== 5575366 (Tyrosinase copper-binding domain-containing protein), Aedes aegypti ==

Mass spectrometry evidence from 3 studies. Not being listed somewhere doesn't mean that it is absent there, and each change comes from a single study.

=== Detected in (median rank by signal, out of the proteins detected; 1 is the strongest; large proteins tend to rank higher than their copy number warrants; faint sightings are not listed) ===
* embryo (Aedes aegypti with Wolbachia pipientis) [rank 170 of 1000 (1 study)]
* larva [rank 290 of 860 (1 study)]
* adult female [rank 230 of 450 (1 study)]

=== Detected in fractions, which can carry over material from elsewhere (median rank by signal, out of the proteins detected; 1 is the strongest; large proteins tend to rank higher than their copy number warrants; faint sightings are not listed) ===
* ovarian follicle, eggshell [rank 14 of 220 (1 study)]

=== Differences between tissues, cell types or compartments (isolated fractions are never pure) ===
* Aedes aegypti | early embryo vs testis | 23x higher (n=3)